== Gallus gallus NDUFV2, NADH dehydrogenase [ubiquinone] flavoprotein 2, mitochondrial ==

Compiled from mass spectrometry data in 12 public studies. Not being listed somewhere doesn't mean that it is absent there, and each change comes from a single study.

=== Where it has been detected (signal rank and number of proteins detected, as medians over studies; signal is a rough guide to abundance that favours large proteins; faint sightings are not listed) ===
breast muscle; #230 of 840 (2 studies, 150 to 310)
liver; #610 of 3300 (2 studies, 380 to 830)
midbrain; #830 of 5800 (1 study)
brain; #890 of 6300 (1 study)
chondrogenic micromass culture; #1000 of 5900 (1 study)
DT40 cells; #1300 of 5100 (2 studies, 1100 to 1600)
bursa of Fabricius (Gallus gallus with Reticuloendotheliosis virus); #2600 of 5600 (1 study)

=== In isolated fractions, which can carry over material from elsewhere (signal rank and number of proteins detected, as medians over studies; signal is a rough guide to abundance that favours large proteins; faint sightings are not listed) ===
pectoralis major muscle, sarcoplasmic reticulum; #270 of 1700 (1 study)

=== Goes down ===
chondrogenic micromass cultures from chicken embryonic limb bud chondroprogenitor cells | day 15 vs day 1 of chondrogenic culture | 1.6× (n=3)

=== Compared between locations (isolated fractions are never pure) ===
Gallus gallus embryo cells | migrasomes (trypsin) vs cell body | 2.3× higher (n=2)